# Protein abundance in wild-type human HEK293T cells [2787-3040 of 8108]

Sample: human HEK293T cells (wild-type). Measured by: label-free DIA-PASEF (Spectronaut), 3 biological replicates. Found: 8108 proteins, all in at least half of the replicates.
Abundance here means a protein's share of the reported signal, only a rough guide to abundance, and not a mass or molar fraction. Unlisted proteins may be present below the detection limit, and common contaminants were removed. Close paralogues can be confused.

rank,gene_name,protein_name,abundance (ppm)
2787,SDE2,Splicing regulator SDE2,62
2788,AK6,Adenylate kinase isoenzyme 6,62
2789,MPHOSPH6,M-phase phosphoprotein 6,62
2790,SHOC2,Leucine-rich repeat protein SHOC-2,62
2791,STAU2,Double-stranded RNA-binding protein Staufen homolog 2,62
2792,NDUFA7,NADH dehydrogenase [ubiquinone] 1 alpha subcomplex subunit 7,62
2793,TRIM27,Zinc finger protein RFP,62
2794,CMSS1,Protein CMSS1,62
2795,RRM2B,Ribonucleoside-diphosphate reductase subunit M2 B,62
2796,PSMG3,Proteasome assembly chaperone 3,62
2797,NME3,Nucleoside diphosphate kinase 3,62
2798,GPD1L,Glycerol-3-phosphate dehydrogenase 1-like protein,62
2799,GNE,Bifunctional UDP-N-acetylglucosamine 2-epimerase/N-acetylmannosamine kinase,61
2800,ASCC3,Activating signal cointegrator 1 complex subunit 3,61
2801,LSS,Lanosterol synthase,61
2802,CHTF18,Chromosome transmission fidelity protein 18 homolog,61
2803,RGPD5,RANBP2-like and GRIP domain-containing protein 5/6,61
2804,ALDH4A1,"Delta-1-pyrroline-5-carboxylate dehydrogenase, mitochondrial",61
2805,RBM27,RNA-binding protein 27,61
2806,USP47,Ubiquitin carboxyl-terminal hydrolase 47,61
2807,NAA35,"N-alpha-acetyltransferase 35, NatC auxiliary subunit",61
2808,A0A1W2PNV4,Actin-related protein 2/3 complex subunit 1A,61
2809,NENF,Neudesin,61
2810,MKKS,Alternative protein MKKS,61
2811,MUL1,Mitochondrial ubiquitin ligase activator of NFKB 1,61
2812,SGTB,Small glutamine-rich tetratricopeptide repeat-containing protein beta,61
2813,UBR5,E3 ubiquitin-protein ligase UBR5,61
2814,QDPR,Dihydropteridine reductase,61
2815,ZNHIT2,Zinc finger HIT domain-containing protein 2,61
2816,CHAC2,Glutathione-specific gamma-glutamylcyclotransferase 2,61
2817,CAMK2D,Calcium/calmodulin-dependent protein kinase type II subunit delta,61
2818,BIN1,"Bridging integrator 1, isoform CRA_d",61
2819,FKBP5,Peptidyl-prolyl cis-trans isomerase FKBP5,61
2820,SARM1,NAD(+) hydrolase SARM1,60
2821,CIZ1,Cip1-interacting zinc finger protein,60
2822,MRPS2,Small ribosomal subunit protein uS2m,60
2823,CRTC2,CREB-regulated transcription coactivator 2,60
2824,EFHD1,EF-hand domain-containing protein D1,60
2825,TRMT2A,tRNA (uracil-5-)-methyltransferase homolog A,60
2826,GTPBP10,GTP-binding protein 10,60
2827,SCOC,Short coiled-coil protein,60
2828,L3HYPDH,Trans-3-hydroxy-L-proline dehydratase,60
2829,CUSTOS,Protein CUSTOS,60
2830,RANBP10,Ran-binding protein 10,60
2831,ARFGAP1,ADP-ribosylation factor GTPase-activating protein 1,60
2832,A8K0P2,inorganic diphosphatase,60
2833,ERI3,ERI1 exoribonuclease 3,60
2834,TDP1,Tyrosyl-DNA phosphodiesterase 1,60
2835,GTPBP6,Putative GTP-binding protein 6,60
2836,QTRT1,Queuine tRNA-ribosyltransferase catalytic subunit 1,60
2837,ATP1B1,Sodium/potassium-transporting ATPase subunit beta-1,60
2838,CYFIP2,Cytoplasmic FMR1-interacting protein 2,60
2839,CHMP4A,Charged multivesicular body protein 4a,60
2840,RAD18,RING-type E3 ubiquitin transferase,60
2841,NCBP3,Nuclear cap-binding protein subunit 3,60
2842,HEL-S-90n,Nicotinate-nucleotide pyrophosphorylase [carboxylating],60
2843,RAB21,Ras-related protein Rab-21,60
2844,ELMO2,Engulfment and cell motility protein 2,60
2845,METAP2,Methionine aminopeptidase 2,60
2846,SNF8,Vacuolar-sorting protein SNF8,60
2847,SPEN,Msx2-interacting protein,60
2848,CDC42EP1,Cdc42 effector protein 1,60
2849,KYAT3,Kynurenine--oxoglutarate transaminase 3,60
2850,ABHD11,sn-1-specific diacylglycerol lipase ABHD11,60
2851,BLM,RecQ-like DNA helicase BLM,60
2852,COMMD4,COMM domain-containing protein 4,59
2853,HMG20A,High mobility group protein 20A,59
2854,SRBD1,S1 RNA-binding domain-containing protein 1,59
2855,MST024,C12orf10 protein,59
2856,PMF1,Polyamine-modulated factor 1,59
2857,RASA1,Ras GTPase-activating protein 1,59
2858,MCAT,"Malonyl-CoA-acyl carrier protein transacylase, mitochondrial",59
2859,PRC1,"Protein regulator of cytokinesis 1, isoform CRA_e",59
2860,O95101,Cytochrome c oxidase subunit,59
2861,DDX24,ATP-dependent RNA helicase DDX24,59
2862,NOP9,Nucleolar protein 9,59
2863,SMAP,Small acidic protein,59
2864,DCTN6,Dynactin subunit 6,59
2865,CFAP20,Cilia- and flagella-associated protein 20,59
2866,SF3A2,Splicing factor 3A subunit 2,59
2867,UAP1L1,UDP-N-acetylhexosamine pyrophosphorylase-like protein 1,59
2868,RHOG,Rho-related GTP-binding protein RhoG,59
2869,EIF2B5,Translation initiation factor eIF2B subunit epsilon,59
2870,CSNK1A1,Casein kinase I isoform alpha,59
2871,ARHGEF18,Rho guanine nucleotide exchange factor 18,59
2872,PAAF1,Proteasomal ATPase-associated factor 1,59
2873,ERCC3,General transcription and DNA repair factor IIH helicase/translocase subunit XPB,59
2874,CIT,Citron Rho-interacting kinase,59
2875,ANAPC4,Anaphase-promoting complex subunit 4,59
2876,MIEN1,Migration and invasion enhancer 1,59
2877,NFKB1,Nuclear factor NF-kappa-B p105 subunit,59
2878,NCOA5,Nuclear receptor coactivator 5,59
2879,MCCC1,"Methylcrotonoyl-CoA carboxylase subunit alpha, mitochondrial",59
2880,ANAPC5,Anaphase-promoting complex subunit 5,59
2881,CNOT2,CCR4-NOT transcription complex subunit 2,59
2882,MRPS14,Small ribosomal subunit protein uS14m,59
2883,PARP2,Poly [ADP-ribose] polymerase 2,58
2884,POLB,DNA polymerase beta,58
2885,PC,"Pyruvate carboxylase, mitochondrial",58
2886,ZFYVE16,Zinc finger FYVE domain-containing protein,58
2887,SNX27,Sorting nexin-27,58
2888,NEK7,Serine/threonine-protein kinase Nek7,58
2889,RAB9A,Ras-related protein Rab-9A,58
2890,GIPC1,PDZ domain-containing protein GIPC1,58
2891,NAGK,N-acetyl-D-glucosamine kinase,58
2892,TCAF1,TRPM8 channel-associated factor 1,58
2893,STT3A,Dolichyl-diphosphooligosaccharide--protein glycosyltransferase subunit STT3A,58
2894,RNF213,E3 ubiquitin-protein ligase RNF213,58
2895,CUX1,Homeobox protein cut-like 1,58
2896,BOD1,Biorientation of chromosomes in cell division protein 1,58
2897,GNPAT,Dihydroxyacetone phosphate acyltransferase,58
2898,GUK1,Guanylate kinase,58
2899,ERLIN2,Erlin-2,58
2900,MRM3,"rRNA methyltransferase 3, mitochondrial",58
2901,MTMR14,"Phosphatidylinositol-3,5-bisphosphate 3-phosphatase MTMR14",58
2902,ACOX1,Acyl-coenzyme A oxidase,58
2903,CDC123,Translation initiation factor eIF2 assembly protein,58
2904,AK3,"GTP:AMP phosphotransferase AK3, mitochondrial",58
2905,SSNA1,Microtubule nucleation factor SSNA1,58
2906,ZNF622,Cytoplasmic 60S subunit biogenesis factor ZNF622,58
2907,HEBP2,Heme-binding protein 2,58
2908,POLR1E,DNA-directed RNA polymerase I subunit RPA49,58
2909,DHX37,Probable ATP-dependent RNA helicase DHX37,58
2910,SIRT3,"NAD-dependent protein deacetylase sirtuin-3, mitochondrial",58
2911,METTL14,N(6)-adenosine-methyltransferase non-catalytic subunit METTL14,57
2912,HMGCS1,"Hydroxymethylglutaryl-CoA synthase, cytoplasmic",57
2913,PDCD2L,Programmed cell death protein 2-like,57
2914,VPS37B,Vacuolar protein sorting-associated protein 37B,57
2915,POP7,Ribonuclease P protein subunit p20,57
2916,WDR89,WD repeat-containing protein 89,57
2917,TFB1M,"Dimethyladenosine transferase 1, mitochondrial",57
2918,PRKAG1,5'-AMP-activated protein kinase subunit gamma-1,57
2919,NOP53,Ribosome biogenesis protein NOP53,57
2920,GPN1,GPN-loop GTPase 1,57
2921,CHD1L,Chromodomain-helicase-DNA-binding protein 1-like,57
2922,RPL35A,Large ribosomal subunit protein eL33,57
2923,ISCU,Iron-sulfur cluster assembly enzyme ISCU,57
2924,PPM1A,Protein phosphatase 1A,57
2925,SHPK,Sedoheptulokinase,57
2926,CPNE2,Copine-2,57
2927,PPP6R1,Serine/threonine-protein phosphatase 6 regulatory subunit 1,57
2928,PUM1,Pumilio homolog 1,57
2929,LYPLA2,Acyl-protein thioesterase 2,57
2930,FPGT,Fucose-1-phosphate guanylyltransferase,57
2931,ITCH,E3 ubiquitin-protein ligase Itchy homolog,57
2932,EHMT2,Histone-lysine N-methyltransferase EHMT2,57
2933,CAT,Catalase,57
2934,CHUK,Inhibitor of nuclear factor kappa-B kinase subunit alpha,57
2935,RAP2C,Ras-related protein Rap-2c,57
2936,SKA3,Spindle and kinetochore-associated protein 3,57
2937,PRPF39,Pre-mRNA-processing factor 39,56
2938,BDH2,Dehydrogenase/reductase SDR family member 6,56
2939,ALDH3A2,Aldehyde dehydrogenase family 3 member A2,56
2940,LRRC57,Leucine-rich repeat-containing protein 57,56
2941,SPAG5,Sperm-associated antigen 5,56
2942,DDX31,ATP-dependent DNA helicase DDX31,56
2943,METTL15,12S rRNA N(4)-cytidine methyltransferase METTL15,56
2944,CEP44,Centrosomal protein of 44 kDa,56
2945,ASMTL,Probable bifunctional dTTP/UTP pyrophosphatase/methyltransferase protein,56
2946,FNBP4,Formin-binding protein 4,56
2947,CHCHD5,Coiled-coil-helix-coiled-coil-helix domain-containing protein 5,56
2948,CTNNBL1,Beta-catenin-like protein 1,56
2949,HAUS7,HAUS augmin-like complex subunit 7,56
2950,MED24,Mediator of RNA polymerase II transcription subunit 24,56
2951,ARFGEF2,Brefeldin A-inhibited guanine nucleotide-exchange protein 2,56
2952,VPS26B,Vacuolar protein sorting-associated protein 26B,56
2953,FASTKD1,"FAST kinase domain-containing protein 1, mitochondrial",56
2954,SAP30BP,SAP30-binding protein,56
2955,PCID2,PCI domain-containing protein 2,56
2956,ERAL1,"GTPase Era, mitochondrial",56
2957,SETDB1,Histone-lysine N-methyltransferase SETDB1,55
2958,AASS,"Alpha-aminoadipic semialdehyde synthase, mitochondrial",55
2959,ATR,Serine/threonine-protein kinase ATR,55
2960,BABAM1,BRISC and BRCA1-A complex member 1,55
2961,HAUS8,HAUS augmin-like complex subunit 8,55
2962,VAMP3,Vesicle-associated membrane protein 3,55
2963,COX6C,Cytochrome c oxidase subunit 6C,55
2964,TTC27,Tetratricopeptide repeat protein 27,55
2965,TOMM40,Mitochondrial import receptor subunit TOM40 homolog,55
2966,MTIF2,"Translation initiation factor IF-2, mitochondrial",55
2967,PBX1,Pre-B-cell leukemia transcription factor 1,55
2968,PAXIP1,PAX-interacting protein 1,55
2969,B3KY51,"cDNA FLJ46863 fis, clone UTERU3011558",55
2970,SNCA,Alpha-synuclein,55
2971,METTL16,RNA N(6)-adenosine-methyltransferase METTL16,55
2972,POGLUT3,Protein O-glucosyltransferase 3,55
2973,CCNT1,Cyclin-T1,55
2974,COG3,Conserved oligomeric Golgi complex subunit 3,55
2975,SMC5,Structural maintenance of chromosomes protein 5,55
2976,SCAMP2,Secretory carrier-associated membrane protein 2,55
2977,RNF126,E3 ubiquitin-protein ligase RNF126,55
2978,MLST8,Target of rapamycin complex subunit LST8,55
2979,ACSF3,"Malonate--CoA ligase ACSF3, mitochondrial",54
2980,BRAP,BRCA1-associated protein,54
2981,LRIG1,Leucine-rich repeats and immunoglobulin-like domains protein 1,54
2982,CARS2,"Probable cysteine--tRNA ligase, mitochondrial",54
2983,MORC2,ATPase MORC2,54
2984,DDX28,Probable ATP-dependent RNA helicase DDX28,54
2985,ROCK1,Rho-associated protein kinase 1,54
2986,TBC1D9B,TBC1 domain family member 9B,54
2987,COX7C,"Cytochrome c oxidase subunit 7C, mitochondrial",54
2988,ARFIP2,Arfaptin-2,54
2989,ARHGAP17,Rho GTPase-activating protein 17,54
2990,TDP2,Tyrosyl-DNA phosphodiesterase 2,54
2991,USP19,Ubiquitin carboxyl-terminal hydrolase 19,54
2992,HAUS5,HAUS augmin-like complex subunit 5,54
2993,EPB41L3,Band 4.1-like protein 3,54
2994,IAH1,Isoamyl acetate-hydrolyzing esterase 1 homolog,54
2995,EARS2,"Nondiscriminating glutamyl-tRNA synthetase EARS2, mitochondrial",54
2996,BSDC1,BSD domain-containing protein 1,54
2997,SMG1,Serine/threonine-protein kinase SMG1,54
2998,PREB,Guanine nucleotide-exchange factor SEC12,54
2999,GAK,Cyclin-G-associated kinase,54
3000,DDX10,Probable ATP-dependent RNA helicase DDX10,54
3001,RRAS2,Ras-related protein R-Ras2,54
3002,UBP1,Upstream-binding protein 1,54
3003,TARBP1,tRNA (guanosine(18)-2'-O)-methyltransferase TARBP1,54
3004,PHKG2,"Phosphorylase b kinase gamma catalytic chain, liver/testis isoform",54
3005,ARMC8,Armadillo repeat-containing protein 8,54
3006,HS1BP3,HCLS1-binding protein 3,53
3007,LIMS1,LIM and senescent cell antigen-like-containing domain protein 1,53
3008,RARS2,"Probable arginine--tRNA ligase, mitochondrial",53
3009,PTRH2,"Peptidyl-tRNA hydrolase 2, mitochondrial",53
3010,HECTD3,E3 ubiquitin-protein ligase HECTD3,53
3011,NUMB,Protein numb homolog,53
3012,NECAP2,Adaptin ear-binding coat-associated protein 2,53
3013,DUSP9,Dual specificity protein phosphatase 9,53
3014,GPATCH11,G patch domain-containing protein 11,53
3015,CDK9,Cyclin-dependent kinase 9,53
3016,RRP15,RRP15-like protein,53
3017,ITSN2,ITSN2,53
3018,BAZ1B,Tyrosine-protein kinase BAZ1B,53
3019,A8K900,Mitochondrial GTPase 1,53
3020,NDUFAF2,NADH dehydrogenase [ubiquinone] 1 alpha subcomplex assembly factor 2,53
3021,AAK1,AP2 associated kinase 1,53
3022,POLR3D,DNA-directed RNA polymerase III subunit RPC4,53
3023,NEMF,Ribosome quality control complex subunit NEMF,53
3024,CTDP1,RNA polymerase II subunit A C-terminal domain phosphatase,53
3025,MAP1A,Microtubule-associated protein 1A,53
3026,ALDOC,Fructose-bisphosphate aldolase C,53
3027,DPH1,2-(3-amino-3-carboxypropyl)histidine synthase subunit 1,53
3028,MRPS26,Small ribosomal subunit protein mS26,53
3029,TRAPPC8,Trafficking protein particle complex subunit 8,53
3030,CTSB,Cathepsin B,53
3031,RTN3,Reticulon-3,53
3032,CKAP4,Cytoskeleton-associated protein 4,53
3033,RPP38,Ribonuclease P protein subunit p38,53
3034,POLR3H,DNA-directed RNA polymerase III subunit RPC8,53
3035,PLOD3,Multifunctional procollagen lysine hydroxylase and glycosyltransferase LH3,53
3036,CNOT9,CCR4-NOT transcription complex subunit 9,53
3037,TRIAP1,TP53-regulated inhibitor of apoptosis 1,52
3038,RNF20,E3 ubiquitin-protein ligase BRE1A,52
3039,NGLY1,Peptide-N(4)-(N-acetyl-beta-glucosaminyl)asparagine amidase,52
3040,CASK,Peripheral plasma membrane protein CASK,52